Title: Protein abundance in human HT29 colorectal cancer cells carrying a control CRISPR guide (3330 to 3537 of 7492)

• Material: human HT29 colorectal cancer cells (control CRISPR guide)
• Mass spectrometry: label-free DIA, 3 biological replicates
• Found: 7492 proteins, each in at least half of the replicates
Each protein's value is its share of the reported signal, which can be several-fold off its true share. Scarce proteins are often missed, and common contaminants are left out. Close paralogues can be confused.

{"Rank": 3330, "Gene": "KCTD3", "Name": "BTB/POZ domain-containing protein KCTD3", "Abundance (ppm)": 23}
{"Rank": 3331, "Gene": "CAMSAP1", "Name": "Calmodulin-regulated spectrin-associated protein 1", "Abundance (ppm)": 23}
{"Rank": 3332, "Gene": "PRRC2A", "Name": "Protein PRRC2A", "Abundance (ppm)": 23}
{"Rank": 3333, "Gene": "SCAMP2", "Name": "Secretory carrier-associated membrane protein 2", "Abundance (ppm)": 23}
{"Rank": 3334, "Gene": "PIN4", "Name": "Peptidyl-prolyl cis-trans isomerase NIMA-interacting 4", "Abundance (ppm)": 23}
{"Rank": 3335, "Gene": "TJP2", "Name": "Tight junction protein 2", "Abundance (ppm)": 23}
{"Rank": 3336, "Gene": "MORC3", "Name": "MORC family CW-type zinc finger protein 3", "Abundance (ppm)": 23}
{"Rank": 3337, "Gene": "BAX", "Name": "Apoptosis regulator BAX", "Abundance (ppm)": 23}
{"Rank": 3338, "Gene": "GDPD1", "Name": "Lysophospholipase D GDPD1", "Abundance (ppm)": 23}
{"Rank": 3339, "Gene": "ECI2", "Name": "Enoyl-CoA delta isomerase 2", "Abundance (ppm)": 23}
{"Rank": 3340, "Gene": "DDI2", "Name": "Protein DDI1 homolog 2", "Abundance (ppm)": 23}
{"Rank": 3341, "Gene": "DHX38", "Name": "Pre-mRNA-splicing factor ATP-dependent RNA helicase PRP16", "Abundance (ppm)": 23}
{"Rank": 3342, "Gene": "CMAS", "Name": "N-acylneuraminate cytidylyltransferase", "Abundance (ppm)": 23}
{"Rank": 3343, "Gene": "AAMP", "Name": "Angio-associated migratory cell protein", "Abundance (ppm)": 23}
{"Rank": 3344, "Gene": "LRRC40", "Name": "Leucine-rich repeat-containing protein 40", "Abundance (ppm)": 23}
{"Rank": 3345, "Gene": "E2F4", "Name": "Transcription factor E2F4", "Abundance (ppm)": 23}
{"Rank": 3346, "Gene": "RAC3", "Name": "Ras-related C3 botulinum toxin substrate 3", "Abundance (ppm)": 23}
{"Rank": 3347, "Gene": "COMMD10", "Name": "COMM domain-containing protein 10", "Abundance (ppm)": 23}
{"Rank": 3348, "Gene": "MRPL33", "Name": "Large ribosomal subunit protein bL33m", "Abundance (ppm)": 23}
{"Rank": 3349, "Gene": "PPL", "Name": "Periplakin", "Abundance (ppm)": 23}
{"Rank": 3350, "Gene": "IKBIP", "Name": "Inhibitor of nuclear factor kappa-B kinase-interacting protein", "Abundance (ppm)": 23}
{"Rank": 3351, "Gene": "C19orf25", "Name": "UPF0449 protein C19orf25", "Abundance (ppm)": 23}
{"Rank": 3352, "Gene": "NEPRO", "Name": "Nucleolus and neural progenitor protein", "Abundance (ppm)": 23}
{"Rank": 3353, "Gene": "COA7", "Name": "Cytochrome c oxidase assembly factor 7", "Abundance (ppm)": 23}
{"Rank": 3354, "Gene": "ZNF280C", "Name": "Zinc finger protein 280C", "Abundance (ppm)": 23}
{"Rank": 3355, "Gene": "SELENOF", "Name": "Selenoprotein F", "Abundance (ppm)": 23}
{"Rank": 3356, "Gene": "NFYA", "Name": "Nuclear transcription factor Y subunit alpha", "Abundance (ppm)": 23}
{"Rank": 3357, "Gene": "NECAP2", "Name": "Adaptin ear-binding coat-associated protein 2", "Abundance (ppm)": 23}
{"Rank": 3358, "Gene": "SYTL1", "Name": "Synaptotagmin-like protein 1", "Abundance (ppm)": 23}
{"Rank": 3359, "Gene": "MAPKAPK3", "Name": "MAP kinase-activated protein kinase 3", "Abundance (ppm)": 23}
{"Rank": 3360, "Gene": "WTAP", "Name": "Pre-mRNA-splicing regulator WTAP", "Abundance (ppm)": 23}
{"Rank": 3361, "Gene": "ZNF367", "Name": "Zinc finger protein 367", "Abundance (ppm)": 23}
{"Rank": 3362, "Gene": "TBK1", "Name": "Serine/threonine-protein kinase TBK1", "Abundance (ppm)": 23}
{"Rank": 3363, "Gene": "MRPL27", "Name": "Large ribosomal subunit protein bL27m", "Abundance (ppm)": 23}
{"Rank": 3364, "Gene": "KIAA1143", "Name": "Uncharacterized protein KIAA1143", "Abundance (ppm)": 23}
{"Rank": 3365, "Gene": "CHMP6", "Name": "Charged multivesicular body protein 6", "Abundance (ppm)": 23}
{"Rank": 3366, "Gene": "KATNAL1", "Name": "Katanin p60 ATPase-containing subunit A-like 1", "Abundance (ppm)": 23}
{"Rank": 3367, "Gene": "LYRM7", "Name": "Complex III assembly factor LYRM7", "Abundance (ppm)": 23}
{"Rank": 3368, "Gene": "FKBP8", "Name": "Peptidyl-prolyl cis-trans isomerase FKBP8", "Abundance (ppm)": 23}
{"Rank": 3369, "Gene": "NUDT1", "Name": "Oxidized purine nucleoside triphosphate hydrolase", "Abundance (ppm)": 23}
{"Rank": 3370, "Gene": "RPTOR", "Name": "Regulatory-associated protein of mTOR", "Abundance (ppm)": 23}
{"Rank": 3371, "Gene": "ABCC2", "Name": "ATP-binding cassette sub-family C member 2", "Abundance (ppm)": 23}
{"Rank": 3372, "Gene": "UNC119", "Name": "Protein unc-119 homolog A", "Abundance (ppm)": 23}
{"Rank": 3373, "Gene": "CCNB2", "Name": "G2/mitotic-specific cyclin-B2", "Abundance (ppm)": 23}
{"Rank": 3374, "Gene": "AKT1", "Name": "RAC-alpha serine/threonine-protein kinase", "Abundance (ppm)": 23}
{"Rank": 3375, "Gene": "CANT1", "Name": "Soluble calcium-activated nucleotidase 1", "Abundance (ppm)": 23}
{"Rank": 3376, "Gene": "BRD4", "Name": "Bromodomain-containing protein 4", "Abundance (ppm)": 23}
{"Rank": 3377, "Gene": "PLBD2", "Name": "Putative phospholipase B-like 2", "Abundance (ppm)": 23}
{"Rank": 3378, "Gene": "SLC5A6", "Name": "Sodium-dependent multivitamin transporter", "Abundance (ppm)": 23}
{"Rank": 3379, "Gene": "ETNK1", "Name": "Ethanolamine kinase 1", "Abundance (ppm)": 22}
{"Rank": 3380, "Gene": "PRPF38B", "Name": "Pre-mRNA-splicing factor 38B", "Abundance (ppm)": 22}
{"Rank": 3381, "Gene": "HDDC2", "Name": "5'-deoxynucleotidase HDDC2", "Abundance (ppm)": 22}
{"Rank": 3382, "Gene": "RIPK1", "Name": "Receptor-interacting serine/threonine-protein kinase 1", "Abundance (ppm)": 22}
{"Rank": 3383, "Gene": "PAAT", "Name": "ATPase PAAT", "Abundance (ppm)": 22}
{"Rank": 3384, "Gene": "GNA13", "Name": "Guanine nucleotide-binding protein subunit alpha-13", "Abundance (ppm)": 22}
{"Rank": 3385, "Gene": "NME3", "Name": "Nucleoside diphosphate kinase 3", "Abundance (ppm)": 22}
{"Rank": 3386, "Gene": "AVL9", "Name": "Late secretory pathway protein AVL9 homolog", "Abundance (ppm)": 22}
{"Rank": 3387, "Gene": "C8orf82", "Name": "UPF0598 protein C8orf82", "Abundance (ppm)": 22}
{"Rank": 3388, "Gene": "KGD4", "Name": "Alpha-ketoglutarate dehydrogenase component 4", "Abundance (ppm)": 22}
{"Rank": 3389, "Gene": "ELP5", "Name": "Elongator complex protein 5", "Abundance (ppm)": 22}
{"Rank": 3390, "Gene": "YIPF4", "Name": "Protein YIPF4", "Abundance (ppm)": 22}
{"Rank": 3391, "Gene": "RSL24D1", "Name": "Probable ribosome biogenesis protein RLP24", "Abundance (ppm)": 22}
{"Rank": 3392, "Gene": "ANKHD1", "Name": "Ankyrin repeat and KH domain-containing protein 1", "Abundance (ppm)": 22}
{"Rank": 3393, "Gene": "ELP4", "Name": "Elongator complex protein 4", "Abundance (ppm)": 22}
{"Rank": 3394, "Gene": "FLAD1", "Name": "FAD synthase", "Abundance (ppm)": 22}
{"Rank": 3395, "Gene": "SHC1", "Name": "SHC-transforming protein 1", "Abundance (ppm)": 22}
{"Rank": 3396, "Gene": "POFUT1", "Name": "GDP-fucose protein O-fucosyltransferase 1", "Abundance (ppm)": 22}
{"Rank": 3397, "Gene": "ALKBH5", "Name": "RNA demethylase ALKBH5", "Abundance (ppm)": 22}
{"Rank": 3398, "Gene": "DNAJC5", "Name": "DnaJ homolog subfamily C member 5", "Abundance (ppm)": 22}
{"Rank": 3399, "Gene": "SELENOO", "Name": "Protein adenylyltransferase SelO, mitochondrial", "Abundance (ppm)": 22}
{"Rank": 3400, "Gene": "AAR2", "Name": "Protein AAR2 homolog", "Abundance (ppm)": 22}
{"Rank": 3401, "Gene": "HIKESHI", "Name": "Protein Hikeshi", "Abundance (ppm)": 22}
{"Rank": 3402, "Gene": "RBBP9", "Name": "Serine hydrolase RBBP9", "Abundance (ppm)": 22}
{"Rank": 3403, "Gene": "CRIPT", "Name": "Cysteine-rich PDZ-binding protein", "Abundance (ppm)": 22}
{"Rank": 3404, "Gene": "NDUFB1", "Name": "NADH dehydrogenase [ubiquinone] 1 beta subcomplex subunit 1", "Abundance (ppm)": 22}
{"Rank": 3405, "Gene": "SLC12A7", "Name": "Solute carrier family 12 member 7", "Abundance (ppm)": 22}
{"Rank": 3406, "Gene": "ERLEC1", "Name": "Endoplasmic reticulum lectin 1", "Abundance (ppm)": 22}
{"Rank": 3407, "Gene": "RDH13", "Name": "Retinol dehydrogenase 13", "Abundance (ppm)": 22}
{"Rank": 3408, "Gene": "EFL1", "Name": "Elongation factor-like GTPase 1", "Abundance (ppm)": 22}
{"Rank": 3409, "Gene": "OCLN", "Name": "Occludin", "Abundance (ppm)": 22}
{"Rank": 3410, "Gene": "TACC3", "Name": "Transforming acidic coiled-coil-containing protein 3", "Abundance (ppm)": 22}
{"Rank": 3411, "Gene": "PPOX", "Name": "Protoporphyrinogen oxidase", "Abundance (ppm)": 22}
{"Rank": 3412, "Gene": "SMARCA2", "Name": "SWI/SNF-related matrix-associated actin-dependent regulator of chromatin subfamily A member 2", "Abundance (ppm)": 22}
{"Rank": 3413, "Gene": "CGGBP1", "Name": "CGG triplet repeat-binding protein 1", "Abundance (ppm)": 22}
{"Rank": 3414, "Gene": "DNAJC2", "Name": "DnaJ homolog subfamily C member 2", "Abundance (ppm)": 22}
{"Rank": 3415, "Gene": "LEMD2", "Name": "LEM domain-containing protein 2", "Abundance (ppm)": 22}
{"Rank": 3416, "Gene": "PEX5", "Name": "Peroxisomal targeting signal 1 receptor", "Abundance (ppm)": 22}
{"Rank": 3417, "Gene": "RBPMS", "Name": "RNA-binding protein with multiple splicing", "Abundance (ppm)": 22}
{"Rank": 3418, "Gene": "GATAD2B", "Name": "Transcriptional repressor p66-beta", "Abundance (ppm)": 22}
{"Rank": 3419, "Gene": "URB1", "Name": "Nucleolar pre-ribosomal-associated protein 1", "Abundance (ppm)": 22}
{"Rank": 3420, "Gene": "ECD", "Name": "Protein ecdysoneless homolog", "Abundance (ppm)": 22}
{"Rank": 3421, "Gene": "TMEM214", "Name": "Transmembrane protein 214", "Abundance (ppm)": 22}
{"Rank": 3422, "Gene": "SEC24D", "Name": "Protein transport protein Sec24D", "Abundance (ppm)": 22}
{"Rank": 3423, "Gene": "NAPA", "Name": "Alpha-soluble NSF attachment protein", "Abundance (ppm)": 22}
{"Rank": 3424, "Gene": "RAD18", "Name": "E3 ubiquitin-protein ligase RAD18", "Abundance (ppm)": 22}
{"Rank": 3425, "Gene": "IVNS1ABP", "Name": "Influenza virus NS1A-binding protein", "Abundance (ppm)": 22}
{"Rank": 3426, "Gene": "PPP4C", "Name": "Serine/threonine-protein phosphatase 4 catalytic subunit", "Abundance (ppm)": 22}
{"Rank": 3427, "Gene": "STOM", "Name": "Stomatin", "Abundance (ppm)": 22}
{"Rank": 3428, "Gene": "NT5C", "Name": "5'(3')-deoxyribonucleotidase, cytosolic type", "Abundance (ppm)": 22}
{"Rank": 3429, "Gene": "TRMT6", "Name": "tRNA (adenine(58)-N(1))-methyltransferase non-catalytic subunit TRM6", "Abundance (ppm)": 22}
{"Rank": 3430, "Gene": "ACAD10", "Name": "Acyl-CoA dehydrogenase family member 10", "Abundance (ppm)": 22}
{"Rank": 3431, "Gene": "PIK3R4", "Name": "Phosphoinositide 3-kinase regulatory subunit 4", "Abundance (ppm)": 22}
{"Rank": 3432, "Gene": "TRIM21", "Name": "E3 ubiquitin-protein ligase TRIM21", "Abundance (ppm)": 22}
{"Rank": 3433, "Gene": "KLHDC4", "Name": "Kelch domain-containing protein 4", "Abundance (ppm)": 22}
{"Rank": 3434, "Gene": "L2HGDH", "Name": "L-2-hydroxyglutarate dehydrogenase, mitochondrial", "Abundance (ppm)": 22}
{"Rank": 3435, "Gene": "CDC40", "Name": "Pre-mRNA-processing factor 17", "Abundance (ppm)": 22}
{"Rank": 3436, "Gene": "ZW10", "Name": "Centromere/kinetochore protein zw10 homolog", "Abundance (ppm)": 22}
{"Rank": 3437, "Gene": "CREG1", "Name": "Protein CREG1", "Abundance (ppm)": 22}
{"Rank": 3438, "Gene": "NDUFA12", "Name": "NADH dehydrogenase [ubiquinone] 1 alpha subcomplex subunit 12", "Abundance (ppm)": 22}
{"Rank": 3439, "Gene": "ASH2L", "Name": "Set1/Ash2 histone methyltransferase complex subunit ASH2", "Abundance (ppm)": 22}
{"Rank": 3440, "Gene": "ATP6V0A2", "Name": "V-type proton ATPase 116 kDa subunit a 2", "Abundance (ppm)": 22}
{"Rank": 3441, "Gene": "RAB9A", "Name": "Ras-related protein Rab-9A", "Abundance (ppm)": 22}
{"Rank": 3442, "Gene": "MIEN1", "Name": "Migration and invasion enhancer 1", "Abundance (ppm)": 22}
{"Rank": 3443, "Gene": "TMEM126A", "Name": "Transmembrane protein 126A", "Abundance (ppm)": 22}
{"Rank": 3444, "Gene": "CDCA8", "Name": "Borealin", "Abundance (ppm)": 22}
{"Rank": 3445, "Gene": "RPRD2", "Name": "Regulation of nuclear pre-mRNA domain-containing protein 2", "Abundance (ppm)": 22}
{"Rank": 3446, "Gene": "STEEP1", "Name": "STING ER exit protein", "Abundance (ppm)": 22}
{"Rank": 3447, "Gene": "MTR", "Name": "Methionine synthase", "Abundance (ppm)": 22}
{"Rank": 3448, "Gene": "PRKCD", "Name": "Protein kinase C delta type", "Abundance (ppm)": 22}
{"Rank": 3449, "Gene": "WDR45B", "Name": "WD repeat domain phosphoinositide-interacting protein 3", "Abundance (ppm)": 22}
{"Rank": 3450, "Gene": "CASKIN2", "Name": "Caskin-2", "Abundance (ppm)": 22}
{"Rank": 3451, "Gene": "GLA", "Name": "Alpha-galactosidase A", "Abundance (ppm)": 22}
{"Rank": 3452, "Gene": "STX16", "Name": "Syntaxin-16", "Abundance (ppm)": 22}
{"Rank": 3453, "Gene": "KIN", "Name": "DNA/RNA-binding protein KIN17", "Abundance (ppm)": 22}
{"Rank": 3454, "Gene": "ERGIC2", "Name": "Endoplasmic reticulum-Golgi intermediate compartment protein 2", "Abundance (ppm)": 22}
{"Rank": 3455, "Gene": "APOE", "Name": "Apolipoprotein E", "Abundance (ppm)": 22}
{"Rank": 3456, "Gene": "SNX27", "Name": "Sorting nexin-27", "Abundance (ppm)": 22}
{"Rank": 3457, "Gene": "GID8", "Name": "Glucose-induced degradation protein 8 homolog", "Abundance (ppm)": 22}
{"Rank": 3458, "Gene": "RBM45", "Name": "RNA-binding protein 45", "Abundance (ppm)": 22}
{"Rank": 3459, "Gene": "NUDCD3", "Name": "NudC domain-containing protein 3", "Abundance (ppm)": 22}
{"Rank": 3460, "Gene": "CLP1", "Name": "Polyribonucleotide 5'-hydroxyl-kinase Clp1", "Abundance (ppm)": 22}
{"Rank": 3461, "Gene": "LSS", "Name": "Lanosterol synthase", "Abundance (ppm)": 21}
{"Rank": 3462, "Gene": "KPNA4", "Name": "Importin subunit alpha-3", "Abundance (ppm)": 21}
{"Rank": 3463, "Gene": "SRA1", "Name": "Steroid receptor RNA activator 1", "Abundance (ppm)": 21}
{"Rank": 3464, "Gene": "IFITM1/IFITM3/IFITM2", "Name": "Interferon-induced transmembrane protein 1", "Abundance (ppm)": 21}
{"Rank": 3465, "Gene": "SAMHD1", "Name": "Deoxynucleoside triphosphate triphosphohydrolase SAMHD1", "Abundance (ppm)": 21}
{"Rank": 3466, "Gene": "SLC38A5", "Name": "Sodium-coupled neutral amino acid transporter 5", "Abundance (ppm)": 21}
{"Rank": 3467, "Gene": "COQ3", "Name": "Ubiquinone biosynthesis O-methyltransferase, mitochondrial", "Abundance (ppm)": 21}
{"Rank": 3468, "Gene": "POLR3B", "Name": "DNA-directed RNA polymerase III subunit RPC2", "Abundance (ppm)": 21}
{"Rank": 3469, "Gene": "SMAD4", "Name": "Mothers against decapentaplegic homolog 4", "Abundance (ppm)": 21}
{"Rank": 3470, "Gene": "GINS4", "Name": "DNA replication complex GINS protein SLD5", "Abundance (ppm)": 21}
{"Rank": 3471, "Gene": "APOBEC3F", "Name": "DNA dC->dU-editing enzyme APOBEC-3F", "Abundance (ppm)": 21}
{"Rank": 3472, "Gene": "SMG9", "Name": "Nonsense-mediated mRNA decay factor SMG9", "Abundance (ppm)": 21}
{"Rank": 3473, "Gene": "PTOV1", "Name": "Prostate tumor-overexpressed gene 1 protein", "Abundance (ppm)": 21}
{"Rank": 3474, "Gene": "LIN54", "Name": "Protein lin-54 homolog", "Abundance (ppm)": 21}
{"Rank": 3475, "Gene": "MAP7", "Name": "Ensconsin", "Abundance (ppm)": 21}
{"Rank": 3476, "Gene": "MAPT", "Name": "Microtubule-associated protein tau", "Abundance (ppm)": 21}
{"Rank": 3477, "Gene": "CNOT3", "Name": "CCR4-NOT transcription complex subunit 3", "Abundance (ppm)": 21}
{"Rank": 3478, "Gene": "GLYR1", "Name": "Cytokine-like nuclear factor N-PAC", "Abundance (ppm)": 21}
{"Rank": 3479, "Gene": "BRCA1", "Name": "Breast cancer type 1 susceptibility protein", "Abundance (ppm)": 21}
{"Rank": 3480, "Gene": "BCS1L", "Name": "Mitochondrial chaperone BCS1", "Abundance (ppm)": 21}
{"Rank": 3481, "Gene": "CNOT2", "Name": "CCR4-NOT transcription complex subunit 2", "Abundance (ppm)": 21}
{"Rank": 3482, "Gene": "PPP1R10", "Name": "Serine/threonine-protein phosphatase 1 regulatory subunit 10", "Abundance (ppm)": 21}
{"Rank": 3483, "Gene": "ORC3", "Name": "Origin recognition complex subunit 3", "Abundance (ppm)": 21}
{"Rank": 3484, "Gene": "VPS37B", "Name": "Vacuolar protein sorting-associated protein 37B", "Abundance (ppm)": 21}
{"Rank": 3485, "Gene": "PDCD2", "Name": "Programmed cell death protein 2", "Abundance (ppm)": 21}
{"Rank": 3486, "Gene": "VAMP8", "Name": "Vesicle-associated membrane protein 8", "Abundance (ppm)": 21}
{"Rank": 3487, "Gene": "RABL6", "Name": "Rab-like protein 6", "Abundance (ppm)": 21}
{"Rank": 3488, "Gene": "DCTD", "Name": "Deoxycytidylate deaminase", "Abundance (ppm)": 21}
{"Rank": 3489, "Gene": "SIN3A", "Name": "Paired amphipathic helix protein Sin3a", "Abundance (ppm)": 21}
{"Rank": 3490, "Gene": "NIPSNAP3A", "Name": "Protein NipSnap homolog 3A", "Abundance (ppm)": 21}
{"Rank": 3491, "Gene": "NCBP3", "Name": "Nuclear cap-binding protein subunit 3", "Abundance (ppm)": 21}
{"Rank": 3492, "Gene": "APOO", "Name": "MICOS complex subunit MIC26", "Abundance (ppm)": 21}
{"Rank": 3493, "Gene": "PDIA5", "Name": "Protein disulfide-isomerase A5", "Abundance (ppm)": 21}
{"Rank": 3494, "Gene": "PPIL4", "Name": "Peptidyl-prolyl cis-trans isomerase-like 4", "Abundance (ppm)": 21}
{"Rank": 3495, "Gene": "ATP6V1D", "Name": "V-type proton ATPase subunit D", "Abundance (ppm)": 21}
{"Rank": 3496, "Gene": "HINT2", "Name": "Adenosine 5'-monophosphoramidase HINT2", "Abundance (ppm)": 21}
{"Rank": 3497, "Gene": "PDF", "Name": "Peptide deformylase, mitochondrial", "Abundance (ppm)": 21}
{"Rank": 3498, "Gene": "CSRP2", "Name": "Cysteine and glycine-rich protein 2", "Abundance (ppm)": 21}
{"Rank": 3499, "Gene": "ANKRD17", "Name": "Ankyrin repeat domain-containing protein 17", "Abundance (ppm)": 21}
{"Rank": 3500, "Gene": "IVD", "Name": "Isovaleryl-CoA dehydrogenase, mitochondrial", "Abundance (ppm)": 21}
{"Rank": 3501, "Gene": "GSDMD", "Name": "Gasdermin-D", "Abundance (ppm)": 21}
{"Rank": 3502, "Gene": "SPATS2", "Name": "Spermatogenesis-associated serine-rich protein 2", "Abundance (ppm)": 21}
{"Rank": 3503, "Gene": "CWC15", "Name": "Spliceosome-associated protein CWC15 homolog", "Abundance (ppm)": 21}
{"Rank": 3504, "Gene": "PAWR", "Name": "PRKC apoptosis WT1 regulator protein", "Abundance (ppm)": 21}
{"Rank": 3505, "Gene": "TMEM165", "Name": "Putative divalent cation/proton antiporter TMEM165", "Abundance (ppm)": 21}
{"Rank": 3506, "Gene": "FMR1", "Name": "Fragile X messenger ribonucleoprotein 1", "Abundance (ppm)": 21}
{"Rank": 3507, "Gene": "ATG7", "Name": "Ubiquitin-like modifier-activating enzyme ATG7", "Abundance (ppm)": 21}
{"Rank": 3508, "Gene": "GTPBP10", "Name": "GTP-binding protein 10", "Abundance (ppm)": 21}
{"Rank": 3509, "Gene": "GSK3B", "Name": "Glycogen synthase kinase-3 beta", "Abundance (ppm)": 21}
{"Rank": 3510, "Gene": "TRMT5", "Name": "tRNA (guanine(37)-N(1))-methyltransferase", "Abundance (ppm)": 21}
{"Rank": 3511, "Gene": "CA13", "Name": "Carbonic anhydrase 13", "Abundance (ppm)": 21}
{"Rank": 3512, "Gene": "BRAP", "Name": "BRCA1-associated protein", "Abundance (ppm)": 21}
{"Rank": 3513, "Gene": "TRAPPC5", "Name": "Trafficking protein particle complex subunit 5", "Abundance (ppm)": 21}
{"Rank": 3514, "Gene": "CCDC93", "Name": "Coiled-coil domain-containing protein 93", "Abundance (ppm)": 21}
{"Rank": 3515, "Gene": "GOLPH3L", "Name": "Golgi phosphoprotein 3-like", "Abundance (ppm)": 21}
{"Rank": 3516, "Gene": "BRCC3", "Name": "Lys-63-specific deubiquitinase BRCC36", "Abundance (ppm)": 21}
{"Rank": 3517, "Gene": "NACC1", "Name": "Nucleus accumbens-associated protein 1", "Abundance (ppm)": 21}
{"Rank": 3518, "Gene": "TTC27", "Name": "Tetratricopeptide repeat protein 27", "Abundance (ppm)": 21}
{"Rank": 3519, "Gene": "DAXX", "Name": "Death domain-associated protein 6", "Abundance (ppm)": 21}
{"Rank": 3520, "Gene": "TAF3", "Name": "Transcription initiation factor TFIID subunit 3", "Abundance (ppm)": 21}
{"Rank": 3521, "Gene": "FERMT1", "Name": "Fermitin family homolog 1", "Abundance (ppm)": 21}
{"Rank": 3522, "Gene": "CEBPZ", "Name": "CCAAT/enhancer-binding protein zeta", "Abundance (ppm)": 21}
{"Rank": 3523, "Gene": "FERMT2", "Name": "Fermitin family homolog 2", "Abundance (ppm)": 21}
{"Rank": 3524, "Gene": "USP47", "Name": "Ubiquitin carboxyl-terminal hydrolase 47", "Abundance (ppm)": 21}
{"Rank": 3525, "Gene": "SLC12A2", "Name": "Solute carrier family 12 member 2", "Abundance (ppm)": 21}
{"Rank": 3526, "Gene": "PARVA", "Name": "Alpha-parvin", "Abundance (ppm)": 21}
{"Rank": 3527, "Gene": "CAMSAP2", "Name": "Calmodulin-regulated spectrin-associated protein 2", "Abundance (ppm)": 21}
{"Rank": 3528, "Gene": "MARS2", "Name": "Methionine--tRNA ligase, mitochondrial", "Abundance (ppm)": 21}
{"Rank": 3529, "Gene": "SREK1", "Name": "Splicing regulatory glutamine/lysine-rich protein 1", "Abundance (ppm)": 20}
{"Rank": 3530, "Gene": "LDAH", "Name": "Lipid droplet-associated hydrolase", "Abundance (ppm)": 20}
{"Rank": 3531, "Gene": "TSPYL1", "Name": "Testis-specific Y-encoded-like protein 1", "Abundance (ppm)": 20}
{"Rank": 3532, "Gene": "PKP2", "Name": "Plakophilin-2", "Abundance (ppm)": 20}
{"Rank": 3533, "Gene": "WLS", "Name": "Protein wntless homolog", "Abundance (ppm)": 20}
{"Rank": 3534, "Gene": "TRIP4", "Name": "Activating signal cointegrator 1", "Abundance (ppm)": 20}
{"Rank": 3535, "Gene": "TTI1", "Name": "TELO2-interacting protein 1 homolog", "Abundance (ppm)": 20}
{"Rank": 3536, "Gene": "VPS28", "Name": "Vacuolar protein sorting-associated protein 28 homolog", "Abundance (ppm)": 20}
{"Rank": 3537, "Gene": "ABRACL", "Name": "Costars family protein ABRACL", "Abundance (ppm)": 20}